**Plasmodium falciparum PF3D7_0914900 (BSD-domain protein, putative)**

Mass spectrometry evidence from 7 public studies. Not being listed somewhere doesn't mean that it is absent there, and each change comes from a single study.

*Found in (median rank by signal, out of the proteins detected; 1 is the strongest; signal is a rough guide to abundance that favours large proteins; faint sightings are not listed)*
stage V gametocytes: #1500 of 2300 (1 study)
asexual blood stage (Plasmodium falciparum with Homo sapiens): #2600 of 5900 (1 study)
cultured cells: #2200 of 3900 (2 studies, 2000 to 2500)

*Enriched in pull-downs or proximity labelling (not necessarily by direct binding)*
rapalog vs no rapalog (C-terminal miniTurbo) — streptavidin pull-downs from asynchronous blood-stage Plasmodium falciparum parasites with endogenously tagged AP1 mu subunit and C-terminally fused miniTurbo — 2.6x (n=2)
rapalog vs no rapalog (N-terminal miniTurbo) — streptavidin pull-downs from asynchronous blood-stage Plasmodium falciparum parasites with endogenously tagged AP1 mu subunit and N-terminally fused miniTurbo — 3.1x (n=2)
PhIL1-BirA-GFP with biotin vs wild-type 3D7 with biotin — streptavidin pull-downs from Plasmodium falciparum PfPhIL1-BirA-GFP blood-stage parasites vs streptavidin pull-downs from Plasmodium falciparum 3D7 blood-stage parasites — 2.4x (n=2)
PfSAMS-GFP-BirA pull-down vs wild-type NF54 control pull-down — streptavidin pull-downs from schizont-stage Plasmodium falciparum NF54 parasites cultured in human erythrocytes — quantified only in PfSAMS BioID (n=3)